Cupriavidus metallidurans katA Catalase [Q1LBL8]

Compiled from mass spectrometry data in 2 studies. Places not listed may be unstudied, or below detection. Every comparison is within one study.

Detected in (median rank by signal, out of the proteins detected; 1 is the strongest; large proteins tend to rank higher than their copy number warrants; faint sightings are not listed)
* cultured cells; rank 110 of 1900 (2 studies, 93 to 120)

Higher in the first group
* copper ions (2 days) vs untreated [Cupriavidus metallidurans CH34 cells in mineral water]: 3.2× (n=3)
* copper ions (3 days) vs untreated [Cupriavidus metallidurans CH34 cells in mineral water]: 3.5× (n=3)
* copper ions (4 days) vs untreated [Cupriavidus metallidurans CH34 cells in mineral water]: 3.5× (n=3)